hupB DNA-binding protein Hu-beta in Bordetella pertussis

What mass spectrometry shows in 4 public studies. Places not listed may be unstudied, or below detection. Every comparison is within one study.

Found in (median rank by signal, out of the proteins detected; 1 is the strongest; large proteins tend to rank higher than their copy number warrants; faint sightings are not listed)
cultured cells [no. 26 of 1500 (4 studies, 15 to 600)]

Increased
Bordetella pertussis Tohama I cultured in Steiner-Scholte medium; hfq deletion vs wild type, both in iron-depleted medium: 1.5× (n=4)

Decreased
Bordetella pertussis Tohama I cultured in Steiner-Scholte medium; iron-depleted vs iron-replete medium, wild type: 1.6× (n=4)
Bordetella pertussis Tohama I bacterial cells grown in Stainer-Scholte medium; JN1 rplN 5'-UTR mutant vs wild type: 2.1× (n=3)